## PE 15:0_16:1

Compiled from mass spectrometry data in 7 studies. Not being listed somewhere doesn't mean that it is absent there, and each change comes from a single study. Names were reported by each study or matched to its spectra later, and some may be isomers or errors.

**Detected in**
head (Drosophila melanogaster)  1 study
bone (Homo sapiens)  1 study
MCF-7 cells (Homo sapiens)  1 study
T-47D cells (Homo sapiens)  1 study
A549 cells (Homo sapiens)  1 study
MIA PaCa-2 cells (Homo sapiens)  1 study
feces (Mus musculus)  1 study
bone marrow-derived macrophages (Mus musculus)  1 study

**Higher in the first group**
TLR9 ligand (48 h) vs untreated — bone marrow-derived macrophages from male C57BL/6J mice — quantified only in TLR9 (n=4)
TLR2 ligand (24 h) vs untreated — bone marrow-derived macrophages differentiated in culture from C57BL/6J mice — 2.4× (n=4)
TLR7 ligand (24 h) vs untreated — bone marrow-derived macrophages differentiated in culture from C57BL/6J mice — 2.3× (n=4)
TLR9 ligand (24 h) vs untreated — bone marrow-derived macrophages differentiated in culture from C57BL/6J mice — 2.3× (n=4)
TLR2 ligand (48 h) vs untreated — bone marrow-derived macrophages differentiated in culture from C57BL/6J mice — quantified only in TLR2 48 h (n=4); this study has 2 more such comparisons
TLR2 ligand (48 h) vs untreated — bone marrow-derived macrophages from C57BL/6J mice — quantified only in WT TLR2 (n=4)
palbociclib (200 nM, 7 days) vs DMSO — human T-47D breast cancer cells — 2.1× (n=4)
giredestrant plus palbociclib (7 days) vs DMSO — human T-47D breast cancer cells — 1.8× (n=4)